Arabidopsis thaliana At1g30300 ((thale cress) hypothetical protein)

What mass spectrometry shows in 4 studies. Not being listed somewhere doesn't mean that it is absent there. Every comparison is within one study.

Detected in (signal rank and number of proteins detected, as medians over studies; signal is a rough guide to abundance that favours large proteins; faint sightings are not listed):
- seedling; no. 3200 of 6100 (1 study)
- mature pollen; no. 2600 of 3700 (1 study)

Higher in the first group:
- 150 mM NaCl for 2 days vs untreated, in Col-0 [seedlings of Arabidopsis thaliana Col-0]: 2.4x (n=3)

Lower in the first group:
- Cvi-0 vs Col-0, imbibed seeds, monosomal fraction [seeds of Arabidopsis thaliana accession Cvi-0 vs seeds of Arabidopsis thaliana accession Col-0]: 4.5x (n=3)